Title: LiPocalin-Related protein (lpr-6) in Caenorhabditis elegans [B6VQ73]

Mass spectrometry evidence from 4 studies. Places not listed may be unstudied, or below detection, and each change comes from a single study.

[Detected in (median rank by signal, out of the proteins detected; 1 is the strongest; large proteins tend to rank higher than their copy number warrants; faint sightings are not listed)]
* larva  rank 1500 of 3300 (1 study)

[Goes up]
* L3 larvae (exiting dauer) vs dauer larvae — whole daf-2(e1370) mutant Caenorhabditis elegans larvae — quantified only in L3 larva (n=3)
* ufd-3 mutant vs wild type — whole Caenorhabditis elegans worms — 1.6x (n=3)
* metformin (100 mM) vs untreated, in wild-type worms — whole wild-type Caenorhabditis elegans worms grown on E. coli — 1.6x (n=3)

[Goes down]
* UV-B (60 mJ/cm2, 6 h) vs mock treatment — whole L1 larvae of Caenorhabditis elegans (wild type N2) — 120x (n=5)
* UV-B (60 mJ/cm2, 6 h) vs mock treatment — whole L1 larvae of Caenorhabditis elegans lin-52(n771) mutants — 160x (n=5)